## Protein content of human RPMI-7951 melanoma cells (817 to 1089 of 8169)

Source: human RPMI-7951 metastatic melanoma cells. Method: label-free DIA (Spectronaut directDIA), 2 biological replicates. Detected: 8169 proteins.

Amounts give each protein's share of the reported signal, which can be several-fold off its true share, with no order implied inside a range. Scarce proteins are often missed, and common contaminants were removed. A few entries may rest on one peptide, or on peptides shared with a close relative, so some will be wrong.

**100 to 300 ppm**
gene	protein
AARS1	Alanine--tRNA ligase, cytoplasmic
ABCE1	ATP-binding cassette sub-family E member 1
ACAA2	3-ketoacyl-CoA thiolase, mitochondrial
ACAD9	Complex I assembly factor ACAD9, mitochondrial
ACADVL	Very long-chain specific acyl-CoA dehydrogenase, mitochondrial
ACAT2	Acetyl-CoA acetyltransferase, cytosolic
ACOT9	Acyl-coenzyme A thioesterase 9, mitochondrial
ACTR1A	Alpha-centractin
ACTR3B	Actin-related protein 3B
ADGRF3	Adhesion G-protein coupled receptor F3
ADSS2	Adenylosuccinate synthetase isozyme 2
AIFM1	Apoptosis-inducing factor 1, mitochondrial
AIMP1	Aminoacyl tRNA synthase complex-interacting multifunctional protein 1
AIMP2	Aminoacyl tRNA synthase complex-interacting multifunctional protein 2
AIP	AH receptor-interacting protein
AK3	GTP:AMP phosphotransferase AK3, mitochondrial
AKR7A2	Aflatoxin B1 aldehyde reductase member 2
ALDH18A1	Delta-1-pyrroline-5-carboxylate synthase
ANP32E	Acidic leucine-rich nuclear phosphoprotein 32 family member E
ANXA7	Annexin A7
ARF6	ADP-ribosylation factor 6
ARHGAP1	Rho GTPase-activating protein 1
ARL3	ADP-ribosylation factor-like protein 3
ARPC1B	Actin-related protein 2/3 complex subunit 1B
ASNS	Asparagine synthetase [glutamine-hydrolyzing]
ATP5IF1	ATPase inhibitor, mitochondrial
ATP5MF	ATP synthase F(0) complex subunit f, mitochondrial
ATP5PF	ATP synthase peripheral stalk subunit F6, mitochondrial
ATP6V1B2	V-type proton ATPase subunit B, brain isoform
BCAT2	Branched-chain-amino-acid aminotransferase, mitochondrial
BLVRA	Biliverdin reductase A
BTF3	Transcription factor BTF3
BZW1	eIF5-mimic protein 2
BZW2	eIF5-mimic protein 1
CAPN1	Calpain-1 catalytic subunit
CAPRIN1	Caprin-1
CAVIN1	Caveolae-associated protein 1
CBR3	Carbonyl reductase [NADPH] 3
CCAR1	Cell division cycle and apoptosis regulator protein 1
CFL2	Cofilin-2
CHD4	Chromodomain-helicase-DNA-binding protein 4
CHMP4B	Charged multivesicular body protein 4b
CMTM3	CKLF-like MARVEL transmembrane domain-containing protein 3
CNP	2',3'-cyclic-nucleotide 3'-phosphodiesterase
CNPY2	Protein canopy homolog 2
COMT	Catechol O-methyltransferase
COPZ1	Coatomer subunit zeta-1
COX6C	Cytochrome c oxidase subunit 6C
CPSF6	Cleavage and polyadenylation specificity factor subunit 6
CSNK2A1	Casein kinase II subunit alpha
CSNK2B	Casein kinase II subunit beta
CSTF2	Cleavage stimulation factor subunit 2
CTNND1	Catenin delta-1
CTPS1	CTP synthase 1
CTTNBP2	Cortactin-binding protein 2
CYB5B	Cytochrome b5 type B
CYC1	Cytochrome c1, heme protein, mitochondrial
DBN1	Drebrin
DDX18	ATP-dependent RNA helicase DDX18
DDX39A	ATP-dependent RNA helicase DDX39A
DDX42	ATP-dependent RNA helicase DDX42
DHX15	ATP-dependent RNA helicase DHX15
DLD	Dihydrolipoyl dehydrogenase, mitochondrial
DNAJB11	DnaJ homolog subfamily B member 11
DPM1	Dolichol-phosphate mannosyltransferase subunit 1
DRG1	Developmentally-regulated GTP-binding protein 1
DTD1	D-aminoacyl-tRNA deacylase 1
DYNC1I2	Cytoplasmic dynein 1 intermediate chain 2
DYNLRB1	Dynein light chain roadblock-type 1
ECHS1	Enoyl-CoA hydratase, mitochondrial
EIF2A	Eukaryotic translation initiation factor 2A
EIF3D	Eukaryotic translation initiation factor 3 subunit D
EIF3E	Eukaryotic translation initiation factor 3 subunit E
EIF3G	Eukaryotic translation initiation factor 3 subunit G
EIF3I	Eukaryotic translation initiation factor 3 subunit I
EIF3K	Eukaryotic translation initiation factor 3 subunit K
EIF3L	Eukaryotic translation initiation factor 3 subunit L
EIF3M	Eukaryotic translation initiation factor 3 subunit M
EIF4E	Eukaryotic translation initiation factor 4E
EIF4G2	Eukaryotic translation initiation factor 4 gamma 2
EIF5B	Eukaryotic translation initiation factor 5B
ELAPOR1	Endosome/lysosome-associated apoptosis and autophagy regulator 1
EPB41L2	Band 4.1-like protein 2
FAM98B	Protein FAM98B
FARSB	Phenylalanine--tRNA ligase beta subunit
FKBP3	Peptidyl-prolyl cis-trans isomerase FKBP3
FLII	Protein flightless-1 homolog
FSCN1	Fascin
FUBP3	Far upstream element-binding protein 3
FXR1	RNA-binding protein FXR1
G3BP1	Ras GTPase-activating protein-binding protein 1
GART	Trifunctional purine biosynthetic protein adenosine-3
GET3	ATPase GET3
GFM1	Elongation factor G, mitochondrial
GFPT1	Glutamine--fructose-6-phosphate aminotransferase [isomerizing] 1
GLO1	Lactoylglutathione lyase
GLRX3	Glutaredoxin-3
GNA11	Guanine nucleotide-binding protein subunit alpha-11
GNAS	Guanine nucleotide-binding protein G(s) subunit alpha isoforms short
GORASP2	Golgi reassembly-stacking protein 2
GSR	Glutathione reductase, mitochondrial
HACD3	Very-long-chain (3R)-3-hydroxyacyl-CoA dehydratase 3
HMGB3	High mobility group protein B3
HNRNPAB	Heterogeneous nuclear ribonucleoprotein A/B
HNRNPH2	Heterogeneous nuclear ribonucleoprotein H2
HNRNPLL	Heterogeneous nuclear ribonucleoprotein L-like
HPRT1	Hypoxanthine-guanine phosphoribosyltransferase
HSD17B4	Peroxisomal multifunctional enzyme type 2
HSP90AB4P	Putative heat shock protein HSP 90-beta 4
IARS1	Isoleucine--tRNA ligase, cytoplasmic
IARS2	Isoleucine--tRNA ligase, mitochondrial
IDH1	Isocitrate dehydrogenase [NADP] cytoplasmic
IFI16	Gamma-interferon-inducible protein 16
IGF2BP2	Insulin-like growth factor 2 mRNA-binding protein 2
ILK	Scaffold protein ILK
IPO5	Importin-5
ITGA3	Integrin alpha-3
IVD	Isovaleryl-CoA dehydrogenase, mitochondrial
JPT2	Jupiter microtubule associated homolog 2
KCTD12	BTB/POZ domain-containing protein KCTD12
KIF21B	Kinesin-like protein KIF21B
KLC1	Kinesin light chain 1
KPNA6	Importin subunit alpha-7
LANCL1	Glutathione S-transferase LANCL1
LAP3	Cytosol aminopeptidase
LARS1	Leucine--tRNA ligase, cytoplasmic
LCP1	Plastin-2
LMAN1	Protein ERGIC-53
LONP1	Lon protease homolog, mitochondrial
LSM2	U6 snRNA-associated Sm-like protein LSm2
LSM3	U6 snRNA-associated Sm-like protein LSm3
MAOB	Amine oxidase [flavin-containing] B
MAT2B	Methionine adenosyltransferase 2 subunit beta
MAVS	Mitochondrial antiviral-signaling protein
MBNL1	Muscleblind-like protein 1
MCM5	DNA replication licensing factor MCM5
MESD	LRP chaperone MESD
MOGS	Mannosyl-oligosaccharide glucosidase
MTDH	Protein LYRIC
MTPN	Myotrophin
MYBBP1A	Myb-binding protein 1A
MYG1	MYG1 exonuclease
NAGK	N-acetyl-D-glucosamine kinase
NAPA	Alpha-soluble NSF attachment protein
NDUFA5	NADH dehydrogenase [ubiquinone] 1 alpha subcomplex subunit 5
NDUFA8	NADH dehydrogenase [ubiquinone] 1 alpha subcomplex subunit 8
NDUFB4	NADH dehydrogenase [ubiquinone] 1 beta subcomplex subunit 4
NDUFS2	NADH dehydrogenase [ubiquinone] iron-sulfur protein 2, mitochondrial
NDUFS5	NADH dehydrogenase [ubiquinone] iron-sulfur protein 5
NDUFV2	NADH dehydrogenase [ubiquinone] flavoprotein 2, mitochondrial
NIPSNAP1	Protein NipSnap homolog 1
NOP56	Nucleolar protein 56
NPEPPS	Puromycin-sensitive aminopeptidase
NUTF2	Nuclear transport factor 2
OAT	Ornithine aminotransferase, mitochondrial
OLA1	Obg-like ATPase 1
OXSR1	Serine/threonine-protein kinase OSR1
PABPN1	Polyadenylate-binding protein 2
PAFAH1B1	Platelet-activating factor acetylhydrolase IB subunit beta
PAFAH1B2	Platelet-activating factor acetylhydrolase IB subunit alpha2
PAFAH1B3	Platelet-activating factor acetylhydrolase IB subunit alpha1
PBDC1	Protein PBDC1
PDAP1	28 kDa heat- and acid-stable phosphoprotein
PDCD6	Programmed cell death protein 6
PDCD6IP	Programmed cell death 6-interacting protein
PDE6C	Cone cGMP-specific 3',5'-cyclic phosphodiesterase subunit alpha'
PDLIM7	PDZ and LIM domain protein 7
PEPD	Xaa-Pro dipeptidase
PFDN2	Prefoldin subunit 2
PFDN6	Prefoldin subunit 6
PGRMC2	Membrane-associated progesterone receptor component 2
PHF5A	PHD finger-like domain-containing protein 5A
PNPT1	Polyribonucleotide nucleotidyltransferase 1, mitochondrial
PPA1	Inorganic pyrophosphatase
PPM1G	Protein phosphatase 1G
PPP3CA	Protein phosphatase 3 catalytic subunit alpha
PRAF2	PRA1 family protein 2
PREP	Prolyl endopeptidase
PRPF8	Pre-mRNA-processing-splicing factor 8
PSMB7	Proteasome subunit beta type-7
PSMD1	26S proteasome non-ATPase regulatory subunit 1
PSMD12	26S proteasome non-ATPase regulatory subunit 12
PSMD13	26S proteasome non-ATPase regulatory subunit 13
PSMD2	26S proteasome non-ATPase regulatory subunit 2
PSMD3	26S proteasome non-ATPase regulatory subunit 3
PSMD6	26S proteasome non-ATPase regulatory subunit 6
PSMD7	26S proteasome non-ATPase regulatory subunit 7
PSMD8	26S proteasome non-ATPase regulatory subunit 8
PSME3	Proteasome activator complex subunit 3
PSMF1	Proteasome inhibitor PI31 subunit
PYCR1	Pyrroline-5-carboxylate reductase 1, mitochondrial
RAB11FIP1	Rab11 family-interacting protein 1
RAB13	Ras-related protein Rab-13
RAB43	Ras-related protein Rab-43
RAB5A	Ras-related protein Rab-5A
RAB6B	Ras-related protein Rab-6B
RAD51	DNA repair protein RAD51 homolog 1
RAI1	Retinoic acid-induced protein 1
RANBP2	E3 SUMO-protein ligase RanBP2
RANGAP1	Ran GTPase-activating protein 1
RARS1	Arginine--tRNA ligase, cytoplasmic
RBM10	RNA-binding protein 10
RBM3	RNA-binding protein 3
RBM4B	RNA-binding protein 4B
RBX1	E3 ubiquitin-protein ligase RBX1
REXO2	Oligoribonuclease, mitochondrial
RHOC	Rho-related GTP-binding protein RhoC
RNPS1	RNA-binding protein with serine-rich domain 1
RPA1	Replication protein A 70 kDa DNA-binding subunit
RPL26	Large ribosomal subunit protein uL24
RPL36AL	Ribosomal protein eL42-like
RPL37A	Large ribosomal subunit protein eL43
RPRD1B	Regulation of nuclear pre-mRNA domain-containing protein 1B
RPS15	Small ribosomal subunit protein uS19
RPS23	Small ribosomal subunit protein uS12
RPS27	Small ribosomal subunit protein eS27
SAFB	Scaffold attachment factor B1
SARS1	Serine--tRNA ligase, cytoplasmic
SASH1	SAM and SH3 domain-containing protein 1
SBDS	Ribosome maturation protein SBDS
SEC23A	Protein transport protein Sec23A
SEC61A1	Protein transport protein Sec61 subunit alpha isoform 1
SEPTIN11	Septin-11
SERPINB6	Serpin B6
SH3BGRL	Adapter SH3BGRL
SH3GL1	Endophilin-A2
SHMT2	Serine hydroxymethyltransferase, mitochondrial
SLC12A9	Solute carrier family 12 member 9
SLC25A11	Mitochondrial 2-oxoglutarate/malate carrier protein
SLC25A4	ADP/ATP translocase 1
SLC25A6	ADP/ATP translocase 3
SMARCC1	SWI/SNF complex subunit SMARCC1
SNRPC	U1 small nuclear ribonucleoprotein C
SNX1	Sorting nexin-1
SOD1	Superoxide dismutase [Cu-Zn]
SORD	Sorbitol dehydrogenase
SPARC	SPARC
SPCS1	Signal peptidase complex subunit 1
SPCS3	Signal peptidase complex subunit 3
SPIN1	Spindlin-1
SRI	Sorcin
SRP68	Signal recognition particle subunit SRP68
SRRM2	Serine/arginine repetitive matrix protein 2
SRRT	Serrate RNA effector molecule homolog
SSR1	Translocon-associated protein subunit alpha
STRBP	Spermatid perinuclear RNA-binding protein
SYPL1	Synaptophysin-like protein 1
TBCA	Tubulin-specific chaperone A
TCEA1	Transcription elongation factor A protein 1
TIAL1	Nucleolysin TIAR
TIMM13	Mitochondrial import inner membrane translocase subunit Tim13
TIMM44	Mitochondrial import inner membrane translocase subunit TIM44
TMED10	Transmembrane emp24 domain-containing protein 10
TMEM43	Transmembrane protein 43
TMX1	Thioredoxin-related transmembrane protein 1
TNPO1	Transportin-1
TOMM20	Mitochondrial import receptor subunit TOM20 homolog
TPP1	Tripeptidyl-peptidase 1
TUBB3	Tubulin beta-3 chain
TXNDC12	Thioredoxin domain-containing protein 12
TXNL1	Thioredoxin-like protein 1
UBE2E1	Ubiquitin-conjugating enzyme E2 E1
UBE2V2	Ubiquitin-conjugating enzyme E2 variant 2
UQCRB	Cytochrome b-c1 complex subunit 7
UQCRH	Cytochrome b-c1 complex subunit 6, mitochondrial
USO1	General vesicular transport factor p115
USP14	Ubiquitin carboxyl-terminal hydrolase 14
USP44	Ubiquitin carboxyl-terminal hydrolase 44
VBP1	Prefoldin subunit 3
VPS35	Vacuolar protein sorting-associated protein 35
VTA1	Vacuolar protein sorting-associated protein VTA1 homolog
XPO1	Exportin-1
ZNF207	BUB3-interacting and GLEBS motif-containing protein ZNF207